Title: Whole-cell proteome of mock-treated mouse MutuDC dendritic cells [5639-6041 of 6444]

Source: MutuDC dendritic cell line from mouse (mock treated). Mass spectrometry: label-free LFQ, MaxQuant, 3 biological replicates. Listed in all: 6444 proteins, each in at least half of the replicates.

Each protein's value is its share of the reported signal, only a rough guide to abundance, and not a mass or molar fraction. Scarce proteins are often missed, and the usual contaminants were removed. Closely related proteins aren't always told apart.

rank	gene	amount (ppm)	seen_in
5639	Cep41	2.6	3/3
5640	Klra5	2.6	2/3
5641	Caap1	2.6	3/3
5642	Vwa1	2.6	3/3
5643	Cd9	2.6	2/3
5644	Ap5m1	2.6	3/3
5645	Ube3d	2.6	3/3
5646	Bcl9	2.6	3/3
5647	Rapgef2	2.5	3/3
5648	Polr3d	2.5	3/3
5649	Rras2	2.5	3/3
5650	Rybp	2.5	3/3
5651	Ap4m1	2.5	3/3
5652	Cpeb4	2.5	3/3
5653	Aptx	2.5	3/3
5654	Trim65	2.5	3/3
5655	Fyb1	2.5	3/3
5656	Rnf34	2.5	3/3
5657	Ino80d	2.5	3/3
5658	Mfn2	2.5	2/3
5659	Rab29	2.5	3/3
5660	Maco1	2.5	3/3
5661	Slc12a2	2.5	3/3
5662	Fam241a	2.5	2/3
5663	Vps9d1	2.5	3/3
5664	Chfr	2.5	3/3
5665	Snapc1	2.5	3/3
5666	Ppp1r12b	2.5	3/3
5667	Mtif3	2.5	3/3
5668	Traf6	2.5	3/3
5669	Znf511	2.5	3/3
5670	Chst14	2.4	2/3
5671	Arl10	2.4	3/3
5672	Pex10	2.4	2/3
5673	Tcf3	2.4	3/3
5674	Aifm2	2.4	3/3
5675	Rpp25l	2.4	3/3
5676	Chtf8	2.4	3/3
5677	Esco1	2.4	3/3
5678	Chd9	2.4	3/3
5679	Ggact	2.4	3/3
5680	Icoslg	2.4	3/3
5681	Hmg20b	2.4	2/3
5682	Ss18l2	2.4	3/3
5683	Sccpdh	2.4	3/3
5684	Plxnd1	2.4	3/3
5685	Fars2	2.4	3/3
5686	Tgoln1/Tgoln2	2.4	3/3
5687	Amd1/Amd2	2.4	3/3
5688	R3hdm2	2.4	3/3
5689	Tbc1d10a	2.4	3/3
5690	Rfxap	2.4	3/3
5691	Tcf19	2.4	3/3
5692	Crtc3	2.4	3/3
5693	Crlf2	2.4	3/3
5694	Tet3	2.4	3/3
5695	Pde4a	2.4	3/3
5696	Ndufaf5	2.4	3/3
5697	Tmco6	2.4	3/3
5698	Plekhn1	2.4	3/3
5699	Taf1c	2.4	3/3
5700	FRRS1	2.4	3/3
5701	Dhrsx	2.4	3/3
5702	Irgq	2.4	3/3
5703	Adgrg5	2.3	2/3
5704	Ogfod3	2.3	3/3
5705	Pphln1	2.3	3/3
5706	Foxj3	2.3	2/3
5707	Pdp1	2.3	3/3
5708	Polr3g	2.3	3/3
5709	Coq5	2.3	3/3
5710	Sulf2	2.3	3/3
5711	Flvcr1	2.3	3/3
5712	Tmem268	2.3	3/3
5713	Slc9a1	2.3	3/3
5714	Pms2	2.3	3/3
5715	Rcc1l	2.3	3/3
5716	Borcs7	2.3	3/3
5717	Spred1	2.3	3/3
5718	Slc25a46	2.3	3/3
5719	Lin37	2.3	3/3
5720	Gstp1/Gstp2	2.3	3/3
5721	Snx25	2.3	3/3
5722	Abhd10	2.3	3/3
5723	Thg1l	2.3	3/3
5724	Sharpin	2.3	2/3
5725	Mgme1	2.3	3/3
5726	Fbxl8	2.3	3/3
5727	Btbd1	2.3	3/3
5728	Sdf2	2.3	3/3
5729	Tmem120a	2.3	3/3
5730	Pawr	2.3	3/3
5731	Tbc1d23	2.3	3/3
5732	Gna15	2.3	3/3
5733	Smim12	2.2	2/3
5734	Rab20	2.2	2/3
5735	Ttc17	2.2	3/3
5736	Prepl	2.2	3/3
5737	Scap	2.2	3/3
5738	Marchf6	2.2	3/3
5739	Pex7	2.2	3/3
5740	Pag1	2.2	3/3
5741	Znf513	2.2	2/3
5742	Def8	2.2	3/3
5743	Ercc5	2.2	3/3
5744	Il6st	2.2	3/3
5745	Nopchap1	2.2	2/3
5746	Klf3	2.2	3/3
5747	Bcat1	2.2	3/3
5748	Slc16a1	2.2	2/3
5749	Troap	2.2	3/3
5750	Zrsr2	2.2	3/3
5751	Fastkd5	2.2	3/3
5752	Skil	2.2	2/3
5753	Sema4a	2.2	3/3
5754	Slc37a2	2.2	2/3
5755	Sh3bp2	2.2	2/3
5756	Rnf123	2.2	3/3
5757	Gtpbp10	2.2	3/3
5758	Nars2	2.2	3/3
5759	Cdkn2d	2.2	3/3
5760	Leprotl1	2.2	3/3
5761	Phf12	2.2	3/3
5762	Phyh	2.2	3/3
5763	Pxmp4	2.2	3/3
5764	Sash1	2.2	3/3
5765	Brca2	2.2	3/3
5766	Ssbp3/Ssbp2	2.2	3/3
5767	Creld1	2.2	2/3
5768	Ankrd28	2.2	3/3
5769	Otub2	2.2	3/3
5770	Sh2b1	2.2	3/3
5771	Itfg1	2.2	3/3
5772	Gpn3	2.2	3/3
5773	Brwd1	2.2	3/3
5774	Mblac1	2.1	2/3
5775	Guf1	2.1	3/3
5776	Fam185a	2.1	3/3
5777	Gpn2	2.1	3/3
5778	Fscn1	2.1	2/3
5779	Tmem68	2.1	3/3
5780	Ndel1	2.1	3/3
5781	Hvcn1	2.1	3/3
5782	Mkrn2	2.1	3/3
5783	Rpp40	2.1	3/3
5784	Clcn4	2.1	3/3
5785	Dhcr24	2.1	2/3
5786	Mios	2.1	3/3
5787	Taf11	2.1	2/3
5788	Hpgds	2.1	3/3
5789	Sos2	2.1	3/3
5790	Adss1	2.1	2/3
5791	Haus2	2.1	3/3
5792	Cramp1	2.1	3/3
5793	Dcaf11	2.1	3/3
5794	Ift20	2.1	3/3
5795	Btbd9	2.1	2/3
5796	Vsig10	2.1	3/3
5797	Pja2	2.1	3/3
5798	Mpnd	2.1	2/3
5799	Cop1	2.1	2/3
5800	Extl2	2.1	3/3
5801	Rpain	2.1	3/3
5802	Gatad1	2.1	3/3
5803	Dcaf15	2.1	2/3
5804	Mocos	2.1	3/3
5805	Asrgl1	2.1	3/3
5806	Slc66a2	2.1	2/3
5807	Ccnd3	2.1	3/3
5808	Acy3	2.1	3/3
5809	Q8C708	2.1	3/3
5810	Odf2	2.1	2/3
5811	Pdcd2l	2.1	2/3
5812	Mad2l2	2.1	2/3
5813	Fbxo28	2.1	3/3
5814	Usp22	2.1	3/3
5815	Donson	2.1	3/3
5816	Skp2	2.1	3/3
5817	Mpzl3	2	3/3
5818	Fpgs	2	2/3
5819	Spindoc	2	3/3
5820	Mettl14	2	3/3
5821	Arl5a	2	3/3
5822	Dvl3	2	2/3
5823	Elf4	2	2/3
5824	Ap1g2	2	3/3
5825	Rnf141	2	2/3
5826	Csf2ra	2	2/3
5827	Desi1	2	3/3
5828	Dpcd	2	3/3
5829	C1galt1	2	3/3
5830	Limd2	2	3/3
5831	Tpst1	2	3/3
5832	Tet2	2	2/3
5833	Syngr2	2	3/3
5834	Xylb	2	3/3
5835	Lats1	2	2/3
5836	Pex26	2	3/3
5837	Mtmr10	2	3/3
5838	Bap1	2	2/3
5839	Xrcc5	2	3/3
5840	Akr1e2	2	3/3
5841	Cript	2	2/3
5842	Znf24	2	3/3
5843	Lrrc8a	2	3/3
5844	Btd	2	3/3
5845	Ube2l6	2	2/3
5846	Atg4a	1.9	3/3
5847	Rnf135	1.9	3/3
5848	Rnf216	1.9	2/3
5849	Vav2	1.9	3/3
5850	Tle1	1.9	3/3
5851	Plekhg5	1.9	3/3
5852	Pcgf2	1.9	3/3
5853	Bet1	1.9	3/3
5854	Mtrf1l	1.9	2/3
5855	Pign	1.9	3/3
5856	Gpam	1.9	3/3
5857	Ssh2	1.9	3/3
5858	Flt3	1.9	2/3
5859	Spire1	1.9	3/3
5860	Dffb	1.9	3/3
5861	Nectin2	1.9	3/3
5862	Wrap53	1.9	3/3
5863	Zdhhc20	1.9	3/3
5864	Psmf1	1.9	3/3
5865	Rnf6	1.9	2/3
5866	Stard7	1.9	3/3
5867	Mmab	1.9	3/3
5868	Lpin1	1.9	3/3
5869	Ammecr1l	1.9	3/3
5870	Slc30a9	1.9	3/3
5871	Ccne2	1.9	3/3
5872	Cd226	1.9	2/3
5873	Met	1.9	3/3
5874	Arrdc1	1.9	3/3
5875	Mical2	1.9	3/3
5876	Eeig2	1.9	2/3
5877	Cd99l2	1.9	2/3
5878	Ankrd40	1.9	3/3
5879	Lyve1	1.9	3/3
5880	Zdhhc6	1.9	2/3
5881	Nfam1	1.9	3/3
5882	Fcgr2	1.9	3/3
5883	Tab3	1.9	3/3
5884	Cox19	1.9	3/3
5885	Cep128	1.9	3/3
5886	Impact	1.9	3/3
5887	Pusl1	1.9	3/3
5888	Fblim1	1.9	3/3
5889	Fosl2	1.8	3/3
5890	Stk38l	1.8	3/3
5891	Tstd2	1.8	3/3
5892	Sult1a1	1.8	3/3
5893	Rnf169	1.8	3/3
5894	Fadd	1.8	2/3
5895	Cep76	1.8	3/3
5896	Eaf1	1.8	3/3
5897	Sfxn2	1.8	2/3
5898	Fkbp11	1.8	2/3
5899	Rbm15b	1.8	3/3
5900	Msl2	1.8	3/3
5901	Lnx2	1.8	3/3
5902	Il10rb	1.8	3/3
5903	Asxl2	1.8	3/3
5904	Papolg	1.8	3/3
5905	Znhit3	1.8	3/3
5906	Plekhm1	1.8	3/3
5907	Pnpla2	1.8	3/3
5908	Gtf2h5	1.8	3/3
5909	Tbxas1	1.8	3/3
5910	Sh3rf1	1.8	3/3
5911	Thap12	1.8	3/3
5912	Nemp2	1.8	3/3
5913	Sbno2	1.8	3/3
5914	Cnep1r1	1.8	3/3
5915	Disc1	1.8	3/3
5916	Pyroxd1	1.8	2/3
5917	Ankzf1	1.8	3/3
5918	Acad10	1.8	3/3
5919	Pus3	1.8	3/3
5920	Aasdhppt	1.7	2/3
5921	Rmnd5b	1.7	3/3
5922	Esrra	1.7	3/3
5923	Dph7	1.7	3/3
5924	Hps1	1.7	3/3
5925	Dusp11	1.7	3/3
5926	Rap2a	1.7	3/3
5927	Traf7	1.7	3/3
5928	Scnm1	1.7	2/3
5929	Ndst2	1.7	3/3
5930	B4galt3	1.7	2/3
5931	Ppp2r3c	1.7	3/3
5932	Ogg1	1.7	3/3
5933	Samd4b	1.7	3/3
5934	Coprs	1.7	3/3
5935	Znhit2	1.7	3/3
5936	Edem1	1.7	2/3
5937	Wdr59	1.7	2/3
5938	Paat	1.7	3/3
5939	St3gal4	1.7	3/3
5940	Rrn3	1.7	3/3
5941	Abcg1	1.7	3/3
5942	Med13l	1.7	3/3
5943	Galnt10	1.7	3/3
5944	Sipa1l2	1.7	2/3
5945	Zfp36l1	1.7	3/3
5946	Mrps18a	1.7	2/3
5947	Letmd1	1.7	3/3
5948	Txnrd3	1.7	3/3
5949	Ldb1	1.7	3/3
5950	Prkab2	1.7	3/3
5951	Abhd11	1.7	3/3
5952	Cnst	1.7	3/3
5953	Zfand3	1.7	3/3
5954	Slc35f6	1.7	2/3
5955	Idua	1.7	2/3
5956	Zkscan3	1.7	3/3
5957	Q9CRC3	1.7	2/3
5958	Dcaf1	1.6	3/3
5959	Cytip	1.6	3/3
5960	Ttyh3	1.6	3/3
5961	Upp1	1.6	2/3
5962	Slf2	1.6	2/3
5963	Erc2	1.6	2/3
5964	Mybl2	1.6	2/3
5965	Fam219a	1.6	3/3
5966	Fbxo42	1.6	3/3
5967	Ubl3	1.6	2/3
5968	Tnks1bp1	1.6	3/3
5969	Mettl26	1.6	3/3
5970	Map3k11	1.6	3/3
5971	Zcchc17	1.6	2/3
5972	Cep120	1.6	3/3
5973	Grb7	1.6	3/3
5974	Coq6	1.6	3/3
5975	Tti2	1.6	3/3
5976	Alg6	1.6	3/3
5977	Foxm1	1.6	3/3
5978	Wars2	1.6	3/3
5979	Xdh	1.6	3/3
5980	Rabepk	1.6	3/3
5981	Pomgnt1	1.6	3/3
5982	Snx13	1.6	2/3
5983	Tceanc2	1.6	2/3
5984	Zfyve21	1.6	2/3
5985	Ptprs	1.6	3/3
5986	Mmgt1	1.6	2/3
5987	Brms1l	1.6	3/3
5988	Cenpp	1.6	2/3
5989	Clk2	1.6	2/3
5990	Taf3	1.6	3/3
5991	Trio	1.6	2/3
5992	Aldh6a1	1.6	3/3
5993	Adnp2	1.6	3/3
5994	Uqcc3	1.6	3/3
5995	Pld2	1.6	3/3
5996	Tbc1d25	1.6	3/3
5997	Pgpep1	1.6	2/3
5998	Xpr1	1.6	2/3
5999	Nxn	1.6	3/3
6000	Ostm1	1.6	3/3
6001	Zcchc4	1.6	3/3
6002	Pgbd5	1.6	2/3
6003	Tanc2	1.6	3/3
6004	Trim14	1.6	3/3
6005	Pcgf5	1.6	3/3
6006	Zc3h3	1.6	2/3
6007	Pced1b	1.6	3/3
6008	Egr3	1.6	3/3
6009	Ap4s1	1.5	2/3
6010	B4galt1	1.5	3/3
6011	Sft2d3	1.5	2/3
6012	Rcbtb1	1.5	3/3
6013	Mtfr1	1.5	3/3
6014	Clasrp	1.5	2/3
6015	Zbed4	1.5	3/3
6016	Shprh	1.5	3/3
6017	Oxsm	1.5	3/3
6018	Smpd2	1.5	2/3
6019	Aldh5a1	1.5	3/3
6020	Tysnd1	1.5	3/3
6021	Ticrr	1.5	3/3
6022	Gorab	1.5	3/3
6023	Mthfs	1.5	2/3
6024	Agpat2	1.5	3/3
6025	Ercc6	1.5	3/3
6026	Aplf	1.5	3/3
6027	Stx16	1.5	3/3
6028	Airim	1.5	3/3
6029	C1galt1c1	1.5	3/3
6030	Ung	1.5	3/3
6031	Ccdc28b	1.5	3/3
6032	Pigo	1.5	3/3
6033	Dennd1c	1.5	3/3
6034	Map3k5	1.5	3/3
6035	Josd2	1.5	3/3
6036	Slc25a51	1.5	2/3
6037	Klhl6	1.5	3/3
6038	Lrrk1	1.5	2/3
6039	Mterf3	1.5	3/3
6040	Rnf220	1.5	2/3
6041	Aven	1.5	3/3